Protein abundance in whole brain of wild-type mice (1 to 218 of 7643)

Whole brains from wild-type littermate controls in a study of mice lacking Ewsr1 were dissolved in SDS buffer, digested and labelled with tandem mass tags for quantitative proteomics. Ewsr1 is a multifunctional RNA-binding protein best known as the gene fused in Ewing's sarcoma. The mice come from a mixed genetic background, with embryonic stem cells injected into C57BL/6J blastocysts and chimeras crossed to Black Swiss mice.

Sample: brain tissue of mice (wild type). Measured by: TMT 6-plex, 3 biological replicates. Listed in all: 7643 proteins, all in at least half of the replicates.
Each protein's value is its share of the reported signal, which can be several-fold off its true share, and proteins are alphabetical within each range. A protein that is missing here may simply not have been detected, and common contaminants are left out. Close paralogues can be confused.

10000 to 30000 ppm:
{"Gene": "Sptan1", "Description": "Spectrin alpha chain, non-erythrocytic 1"}

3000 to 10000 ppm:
{"Symbol": "Atp1a3", "Description": "Sodium/potassium-transporting ATPase subunit alpha-3"}
{"Symbol": "Atp5f1a", "Description": "ATP synthase F(1) complex subunit alpha, mitochondrial"}
{"Symbol": "Atp5f1b", "Description": "ATP synthase F(1) complex catalytic subunit beta, mitochondrial"}
{"Symbol": "Ckb", "Description": "Creatine kinase B-type"}
{"Symbol": "Cltc", "Description": "Clathrin heavy chain"}
{"Symbol": "Cnp", "Description": "Cyclic nucleotide phosphodiesterase 1, isoform CRA_b"}
{"Symbol": "Dpysl2", "Description": "Dihydropyrimidinase-related protein 2"}
{"Symbol": "Dync1h1", "Description": "Cytoplasmic dynein 1 heavy chain 1"}
{"Symbol": "EG433182", "Description": "Enolase 1, alpha non-neuron"}
{"Symbol": "Eno2", "Description": "Enolase 2, gamma neuronal, isoform CRA_a"}
{"Symbol": "Gapdh", "Description": "Glyceraldehyde-3-phosphate dehydrogenase"}
{"Symbol": "Hsp90ab1", "Description": "Heat shock protein HSP 90-beta"}
{"Symbol": "Hspa8", "Description": "Heat shock cognate 71 kDa protein"}
{"Symbol": "Map1a", "Description": "Microtubule-associated protein 1A"}
{"Symbol": "Nefm", "Description": "Neurofilament medium polypeptide"}
{"Symbol": "Nsf", "Description": "Vesicle-fusing ATPase"}
{"Symbol": "Pkm", "Description": "Pyruvate kinase PKM"}
{"Symbol": "Plec", "Description": "Plectin"}
{"Symbol": "Sptbn1", "Description": "Spectrin beta chain, non-erythrocytic 1"}
{"Symbol": "Stxbp1", "Description": "Syntaxin-binding protein 1"}
{"Symbol": "Tuba1a", "Description": "Tubulin alpha-1A chain"}
{"Symbol": "Tubb2a", "Description": "Tubulin beta-2A chain"}
{"Symbol": "Ywhae", "Description": "14-3-3 protein epsilon"}

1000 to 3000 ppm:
{"Gene name": "Abat", "Protein": "4-aminobutyrate aminotransferase, mitochondrial"}
{"Gene name": "Acat1", "Protein": "Acetyl-CoA acetyltransferase, mitochondrial"}
{"Gene name": "Acly", "Protein": "ATP-citrate synthase"}
{"Gene name": "Aco2", "Protein": "Aconitate hydratase, mitochondrial"}
{"Gene name": "Actn1", "Protein": "Alpha actinin 1a"}
{"Gene name": "Ahcyl1", "Protein": "S-adenosylhomocysteine hydrolase-like protein 1"}
{"Gene name": "Alb", "Protein": "Albumin 1"}
{"Gene name": "Aldoa", "Protein": "Aldolase A splice variant 2"}
{"Gene name": "Aldoc", "Protein": "Fructose-bisphosphate aldolase C"}
{"Gene name": "Ank3", "Protein": "480-kDa ankyrinG"}
{"Gene name": "Anxa6", "Protein": "Annexin A6"}
{"Gene name": "Ap2a1", "Protein": "AP-2 complex subunit alpha-1"}
{"Gene name": "Ap2b1", "Protein": "Putative uncharacterized protein"}
{"Gene name": "Arf1", "Protein": "ADP-ribosylation factor 1"}
{"Gene name": "Atp1a1", "Protein": "Sodium/potassium-transporting ATPase subunit alpha-1"}
{"Gene name": "Atp1a2", "Protein": "MCG142115, isoform CRA_b"}
{"Gene name": "Atp1b1", "Protein": "Putative uncharacterized protein"}
{"Gene name": "Atp2a2", "Protein": "ATPase, Ca++ transporting, cardiac muscle, slow twitch 2, isoform CRA_b"}
{"Gene name": "Atp2b1", "Protein": "Plasma membrane calcium-transporting ATPase 1"}
{"Gene name": "Atp2b2", "Protein": "Calcium-transporting ATPase"}
{"Gene name": "Atp5f1", "Protein": "ATP synthase, H+ transporting, mitochondrial F0 complex, subunit b, isoform 1"}
{"Gene name": "Atp5po", "Protein": "ATP synthase peripheral stalk subunit OSCP, mitochondrial"}
{"Gene name": "Atp6v0a1", "Protein": "V-type proton ATPase 116 kDa subunit a isoform 1"}
{"Gene name": "Atp6v1a", "Protein": "V-type proton ATPase catalytic subunit A"}
{"Gene name": "Atp6v1b2", "Protein": "V-type proton ATPase subunit B, brain isoform"}
{"Gene name": "Atp6v1e1", "Protein": "V-type proton ATPase subunit E 1"}
{"Gene name": "Basp1", "Protein": "Brain acid soluble protein 1"}
{"Gene name": "Bsn", "Protein": "Protein bassoon"}
{"Gene name": "Calm1", "Protein": "Calmodulin"}
{"Gene name": "Camk2a", "Protein": "MKIAA0968 protein"}
{"Gene name": "Canx", "Protein": "Calnexin, isoform CRA_a"}
{"Gene name": "Cfl1", "Protein": "Cofilin-1"}
{"Gene name": "Cntn1", "Protein": "Contactin-1"}
{"Gene name": "Cox4i1", "Protein": "Cytochrome c oxidase subunit 4 isoform 1, mitochondrial"}
{"Gene name": "Crmp1", "Protein": "Crmp1 protein"}
{"Gene name": "Cs", "Protein": "Citrate synthase, mitochondrial"}
{"Gene name": "Dlat", "Protein": "Dihydrolipoyllysine-residue acetyltransferase component of pyruvate dehydrogenase complex, mitochondrial"}
{"Gene name": "Dmxl2", "Protein": "DmX-like protein 2"}
{"Gene name": "Dst", "Protein": "Dystonin"}
{"Gene name": "Eef1a2", "Protein": "Elongation factor 1-alpha 2"}
{"Gene name": "Eef2", "Protein": "Elongation factor 2"}
{"Gene name": "Fasn", "Protein": "Fatty acid synthase"}
{"Gene name": "Gap43", "Protein": "Neuromodulin"}
{"Gene name": "Gdi1", "Protein": "Rab GDP dissociation inhibitor alpha"}
{"Gene name": "Gfap", "Protein": "Glial fibrillary acidic protein"}
{"Gene name": "Glud1", "Protein": "Glutamate dehydrogenase 1, mitochondrial"}
{"Gene name": "Glul", "Protein": "Glutamine synthetase"}
{"Gene name": "Got2", "Protein": "Aspartate aminotransferase, mitochondrial"}
{"Gene name": "Gpd2", "Protein": "Glycerol-3-phosphate dehydrogenase, mitochondrial"}
{"Gene name": "Gpi", "Protein": "Glucose-6-phosphate isomerase"}
{"Gene name": "Hk1", "Protein": "Hexokinase-1"}
{"Gene name": "Hnrnpa2b1", "Protein": "Heterogeneous nuclear ribonucleoproteins A2/B1"}
{"Gene name": "Hspa4", "Protein": "MKIAA4025 protein"}
{"Gene name": "Hspa4l", "Protein": "Heat shock 70 kDa protein 4L"}
{"Gene name": "Hspa5", "Protein": "Endoplasmic reticulum chaperone BiP"}
{"Gene name": "Hspa9", "Protein": "Stress-70 protein, mitochondrial"}
{"Gene name": "Hspd1", "Protein": "60 kDa heat shock protein, mitochondrial"}
{"Gene name": "Idh3a", "Protein": "Isocitrate dehydrogenase [NAD] subunit alpha, mitochondrial"}
{"Gene name": "Idh3b", "Protein": "Isocitrate dehydrogenase 3 (NAD+) beta"}
{"Gene name": "Immt", "Protein": "MICOS complex subunit Mic60"}
{"Gene name": "Ina", "Protein": "Alpha-internexin"}
{"Gene name": "Ldha", "Protein": "L-lactate dehydrogenase"}
{"Gene name": "Ldhb", "Protein": "L-lactate dehydrogenase B chain"}
{"Gene name": "Macf1", "Protein": "Microtubule-actin cross-linking factor 1"}
{"Gene name": "Map2", "Protein": "Microtubule-associated protein 2"}
{"Gene name": "Map6", "Protein": "Microtubule-associated protein 6"}
{"Gene name": "Mdh1", "Protein": "Malate dehydrogenase, cytoplasmic"}
{"Gene name": "Mdh2", "Protein": "Malate dehydrogenase, mitochondrial"}
{"Gene name": "Myh10", "Protein": "Myosin-10"}
{"Gene name": "Myh9", "Protein": "Myosin-9"}
{"Gene name": "Myo5a", "Protein": "Unconventional myosin-Va"}
{"Gene name": "Napb", "Protein": "Beta-soluble NSF attachment protein"}
{"Gene name": "Ncam1", "Protein": "Neural cell adhesion molecule 1"}
{"Gene name": "Ndufs1", "Protein": "NADH-ubiquinone oxidoreductase 75 kDa subunit, mitochondrial"}
{"Gene name": "Nefh", "Protein": "Neurofilament heavy polypeptide"}
{"Gene name": "Nefl", "Protein": "Neurofilament light polypeptide"}
{"Gene name": "Opa1", "Protein": "Dynamin-like GTPase OPA1, mitochondrial"}
{"Gene name": "Pacsin1", "Protein": "Putative uncharacterized protein"}
{"Gene name": "Pclo", "Protein": "Protein piccolo"}
{"Gene name": "Pdhb", "Protein": "Pyruvate dehydrogenase E1 component subunit beta, mitochondrial"}
{"Gene name": "Pfkm", "Protein": "ATP-dependent 6-phosphofructokinase, muscle type"}
{"Gene name": "Pgam1", "Protein": "Phosphoglycerate mutase 1"}
{"Gene name": "Pgk1", "Protein": "Phosphoglycerate kinase 1"}
{"Gene name": "Plp1", "Protein": "Myelin proteolipid protein"}
{"Gene name": "Ppia", "Protein": "Peptidyl-prolyl cis-trans isomerase A"}
{"Gene name": "Pygb", "Protein": "Phosphorylase"}
{"Gene name": "Rab3a", "Protein": "Ras-related protein Rab-3A"}
{"Gene name": "Sh3gl2", "Protein": "Endophilin-A1"}
{"Gene name": "Slc1a2", "Protein": "Excitatory amino acid transporter 2"}
{"Gene name": "Slc25a12", "Protein": "Electrogenic aspartate/glutamate antiporter SLC25A12, mitochondrial"}
{"Gene name": "Slc25a3", "Protein": "MCG10343, isoform CRA_b"}
{"Gene name": "Slc25a4", "Protein": "ADP/ATP translocase 1"}
{"Gene name": "Slc25a5", "Protein": "ADP/ATP translocase 2"}
{"Gene name": "Snap25", "Protein": "Synaptosomal-associated protein 25"}
{"Gene name": "Sptb", "Protein": "Spectrin beta 1"}
{"Gene name": "Sptbn2", "Protein": "Protein Sptbn2"}
{"Gene name": "Srcin1", "Protein": "SRC kinase-signaling inhibitor 1"}
{"Gene name": "Stip1", "Protein": "Putative uncharacterized protein"}
{"Gene name": "Stx1b", "Protein": "Syntaxin-1B"}
{"Gene name": "Sucla2", "Protein": "Putative uncharacterized protein"}
{"Gene name": "Syn1", "Protein": "Synapsin-1"}
{"Gene name": "Syn2", "Protein": "Synapsin-2"}
{"Gene name": "Syne1", "Protein": "Nesprin-1"}
{"Gene name": "Synj1", "Protein": "Synaptojanin-1"}
{"Gene name": "Syt1", "Protein": "Synaptotagmin-1"}
{"Gene name": "Tnr", "Protein": "Tenascin-R"}
{"Gene name": "Tpi1", "Protein": "Triosephosphate isomerase"}
{"Gene name": "Tpm3", "Protein": "Tropomyosin alpha-3 chain"}
{"Gene name": "Tubb3", "Protein": "Tubulin beta-3 chain"}
{"Gene name": "Tubb4b", "Protein": "Tubulin beta-4B chain"}
{"Gene name": "Uba1", "Protein": "Ubiquitin-activating enzyme E1, Chr X"}
{"Gene name": "Vamp2", "Protein": "Vesicle-associated membrane protein 2"}
{"Gene name": "Vcp", "Protein": "Transitional endoplasmic reticulum ATPase"}
{"Gene name": "Vdac1", "Protein": "Non-selective voltage-gated ion channel VDAC1"}
{"Gene name": "Vsnl1", "Protein": "Visinin-like protein 1"}
{"Gene name": "Ywhag", "Protein": "14-3-3 protein gamma subtype"}
{"Gene name": "Ywhaz", "Protein": "14-3-3 protein zeta/delta"}

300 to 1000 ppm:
{"Gene name": "Ap2a2", "Protein name": "MKIAA0899 protein"}
{"Gene name": "Ap2m1", "Protein name": "Adaptor protein complex AP-2, mu1"}
{"Gene name": "Atp5pd", "Protein name": "ATP synthase peripheral stalk subunit d, mitochondrial"}
{"Gene name": "Calb1", "Protein name": "Calbindin"}
{"Gene name": "Calr", "Protein name": "Calreticulin"}
{"Gene name": "Camk2b", "Protein name": "Calcium/calmodulin-dependent protein kinase II, beta, isoform CRA_b"}
{"Gene name": "Cand1", "Protein name": "Cullin-associated NEDD8-dissociated protein 1"}
{"Gene name": "Cct2", "Protein name": "Chaperonin subunit 2 (Beta), isoform CRA_a"}
{"Gene name": "Cct8", "Protein name": "MKIAA0002 protein"}
{"Gene name": "Ckap5", "Protein name": "Cytoskeleton-associated protein 5"}
{"Gene name": "Ckmt1", "Protein name": "Creatine kinase, mitochondrial 1, ubiquitous, isoform CRA_a"}
{"Gene name": "Dctn1", "Protein name": "Dynactin subunit 1"}
{"Gene name": "Dld", "Protein name": "Dihydrolipoyl dehydrogenase, mitochondrial"}
{"Gene name": "Dlg2", "Protein name": "Disks large homolog 2"}
{"Gene name": "Dnm1l", "Protein name": "Dynamin-1-like protein"}
{"Gene name": "Dpysl4", "Protein name": "Dihydropyrimidinase-related protein 4"}
{"Gene name": "Erc2", "Protein name": "CAST1/ERC2 splicing variant-1"}
{"Gene name": "Fh", "Protein name": "Fumarate hydratase, mitochondrial"}
{"Gene name": "Gdi2", "Protein name": "Putative uncharacterized protein"}
{"Gene name": "Gm3839", "Protein name": "Glyceraldehyde-3-phosphate dehydrogenase"}
{"Gene name": "Got1", "Protein name": "Aspartate aminotransferase, cytoplasmic"}
{"Gene name": "Gstm1", "Protein name": "Glutathione S-transferase Mu 1"}
{"Gene name": "H1-4", "Protein name": "Histone H1.4"}
{"Gene name": "Hnrnpu", "Protein name": "Putative uncharacterized protein"}
{"Gene name": "Hpca", "Protein name": "Neuron-specific calcium-binding protein hippocalcin"}
{"Gene name": "Hsp90b1", "Protein name": "Heat shock protein 90kDa beta (Grp94), member 1"}
{"Gene name": "Hspa12a", "Protein name": "Heat shock 70 kDa protein 12A"}
{"Gene name": "Hspe1", "Protein name": "10 kDa heat shock protein, mitochondrial"}
{"Gene name": "Letm1", "Protein name": "Mitochondrial proton/calcium exchanger protein"}
{"Gene name": "Lmna", "Protein name": "Prelamin-A/C"}
{"Gene name": "Lmnb1", "Protein name": "Lamin-B1"}
{"Gene name": "Lrp1", "Protein name": "Prolow-density lipoprotein receptor-related protein 1"}
{"Gene name": "Lrpprc", "Protein name": "Leucine-rich PPR motif-containing protein, mitochondrial"}
{"Gene name": "Mapk1", "Protein name": "Mitogen-activated protein kinase 1"}
{"Gene name": "Mapt", "Protein name": "Microtubule-associated protein"}
{"Gene name": "Matr3", "Protein name": "MCG121979, isoform CRA_c"}
{"Gene name": "mKIAA0531", "Protein name": "MKIAA0531 protein"}
{"Gene name": "Mtco2", "Protein name": "Cytochrome c oxidase subunit 2"}
{"Gene name": "Nckap1", "Protein name": "Nck-associated protein 1"}
{"Gene name": "Ncl", "Protein name": "Nucleolin"}
{"Gene name": "Ndufs2", "Protein name": "NADH dehydrogenase [ubiquinone] iron-sulfur protein 2, mitochondrial"}
{"Gene name": "Ndufv1", "Protein name": "NADH dehydrogenase [ubiquinone] flavoprotein 1, mitochondrial"}
{"Gene name": "Nfasc", "Protein name": "Neurofascin"}
{"Gene name": "Npepps", "Protein name": "Puromycin-sensitive aminopeptidase"}
{"Gene name": "Oxct1", "Protein name": "Succinyl-CoA:3-ketoacid coenzyme A transferase 1, mitochondrial"}
{"Gene name": "Pcx", "Protein name": "Pyruvate carboxylase"}
{"Gene name": "Pdha1", "Protein name": "Pyruvate dehydrogenase E1 component subunit alpha, somatic form, mitochondrial"}
{"Gene name": "Pdia3", "Protein name": "Protein disulfide-isomerase A3"}
{"Gene name": "Pfkp", "Protein name": "6-phosphofructokinase"}
{"Gene name": "Plcb1", "Protein name": "1-phosphatidylinositol 4,5-bisphosphate phosphodiesterase beta-1"}
{"Gene name": "Prdx1", "Protein name": "Peroxiredoxin-1"}
{"Gene name": "Psd3", "Protein name": "PH and SEC7 domain-containing protein 3"}
{"Gene name": "Pygm", "Protein name": "Glycogen phosphorylase, muscle form"}
{"Gene name": "Q9CWS5", "Protein name": "Globin domain-containing protein"}
{"Gene name": "Rab1", "Protein name": "small monomeric GTPase"}
{"Gene name": "Rtn4", "Protein name": "Reticulon-4"}
{"Gene name": "Ryr2", "Protein name": "Ryanodine receptor 2"}
{"Gene name": "Sdha", "Protein name": "Succinate dehydrogenase [ubiquinone] flavoprotein subunit, mitochondrial"}
{"Gene name": "Sdhb", "Protein name": "Succinate dehydrogenase [ubiquinone] iron-sulfur subunit, mitochondrial"}
{"Gene name": "Septin5", "Protein name": "Septin-5"}
{"Gene name": "Septin6", "Protein name": "Septin-6"}
{"Gene name": "Slc12a5", "Protein name": "Solute carrier family 12 member 5"}
{"Gene name": "Stx1a", "Protein name": "Syntaxin 1A (Brain)"}
{"Gene name": "Syngap1", "Protein name": "Ras/Rap GTPase-activating protein SynGAP"}
{"Gene name": "Tkt", "Protein name": "Transketolase"}
{"Gene name": "Tln2", "Protein name": "Tln2 protein"}
{"Gene name": "Tomm70a", "Protein name": "MKIAA0719 protein"}
{"Gene name": "Tppp", "Protein name": "Tubulin polymerization-promoting protein"}
{"Gene name": "Tubb4a", "Protein name": "Tubulin beta-4A chain"}
{"Gene name": "Tufm", "Protein name": "Elongation factor Tu, mitochondrial"}
{"Gene name": "Uchl1", "Protein name": "Ubiquitin carboxyl-terminal hydrolase isozyme L1"}
{"Gene name": "Uqcrc1", "Protein name": "Putative uncharacterized protein"}
{"Gene name": "Uqcrc2", "Protein name": "Cytochrome b-c1 complex subunit 2, mitochondrial"}
{"Gene name": "Vdac2", "Protein name": "Non-selective voltage-gated ion channel VDAC2"}
{"Gene name": "Vdac3", "Protein name": "Voltage-dependent anion channel 3"}
{"Gene name": "Wdr1", "Protein name": "WD repeat-containing protein 1"}
{"Gene name": "Ywhah", "Protein name": "14-3-3 protein eta"}

The most abundant proteins are typical of nervous tissue: the spectrin cytoskeleton, tubulins and neurofilaments, the neuronal sodium/potassium pump subunit Atp1a3, and synaptic vesicle machinery such as Stxbp1, Nsf, synapsin-1 and synaptotagmin-1. The myelin enzyme Cnp, glycolytic enzymes and mitochondrial ATP synthase subunits also rank highly. Values are each protein's share of the total measured signal, not absolute amounts.